# NCU05797, U5 snRNP complex subunit in Neurospora crassa

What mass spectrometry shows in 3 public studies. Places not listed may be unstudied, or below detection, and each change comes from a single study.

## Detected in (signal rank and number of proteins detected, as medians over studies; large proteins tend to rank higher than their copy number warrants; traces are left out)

* conidia; no. 1100 of 3600 (1 study)
* mycelium; no. 1900 of 3600 (1 study)
* cultured cells; no. 2000 of 3200 (2 studies, 1800 to 2300)